== Mycobacterium tuberculosis Rv2137c, Uncharacterized protein ==

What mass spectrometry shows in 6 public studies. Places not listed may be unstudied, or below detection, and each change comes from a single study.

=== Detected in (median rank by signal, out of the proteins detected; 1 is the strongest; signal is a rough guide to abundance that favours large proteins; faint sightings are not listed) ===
cultured cells	#1400 of 2500 (6 studies, 520 to 1700)

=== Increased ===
acid stress pH 4.5 vs pH 6.5 [cell lysate of Mycobacterium tuberculosis clinical isolate S169 cultures]: 1.6× (n=3)

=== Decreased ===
corramycin (0.125x MIC, 5 d) vs DMSO [Mycobacterium tuberculosis H37Ra cells grown in 7H9 medium with OADC]: 2.6× (n=4)